== ENSRNOG00000068816 Large ribosomal subunit protein mL50, Rattus norvegicus ==

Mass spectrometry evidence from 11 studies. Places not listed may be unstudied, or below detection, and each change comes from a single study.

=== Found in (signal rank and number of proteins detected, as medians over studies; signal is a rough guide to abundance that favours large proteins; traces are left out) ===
  atrial cardiomyocytes [#1300 of 4400 (1 study)]
  heart [#1500 of 4200 (2 studies, 1100 to 2000)]
  kidney [#2100 of 6200 (2 studies, 1300 to 2800)]
  testis [#2200 of 5600 (1 study)]
  skeletal muscle [#1800 of 3400 (1 study)]
  kidney tubules [#2500 of 5900 (1 study)]
  bone marrow mesenchymal stromal cells [#3200 of 7300 (1 study)]
  NR8383 cells [#3000 of 6000 (1 study)]
  frontal cortex [#2700 of 4800 (1 study)]
  lung [#3100 of 5100 (1 study)]
  spinal cord [#3800 of 7100 (1 study)]
  INS-1E cells [#5400 of 10000 (1 study)]

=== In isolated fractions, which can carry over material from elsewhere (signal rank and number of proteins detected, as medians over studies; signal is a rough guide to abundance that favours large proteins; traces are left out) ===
  INS-1E cells, membranes [#1600 of 9300 (1 study)]
  liver, microsomes [#1200 of 5400 (1 study)]

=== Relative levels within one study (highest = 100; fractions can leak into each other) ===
  kidney 100, skeletal muscle 55, testis 46, lung 24
  fractions of INS-1E cells: membranes 100, nucleus 21, whole 16

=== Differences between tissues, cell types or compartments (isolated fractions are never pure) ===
  Rattus norvegicus INS-1E cells | membrane fraction vs total lysate | 5.3× higher (n=3)
  Rattus norvegicus | lung vs kidney | 4.4× lower (n=4)
  Rattus norvegicus | leg muscle vs kidney | 1.6× lower (n=4)
  Rattus norvegicus | testis vs kidney | 2× lower (n=4)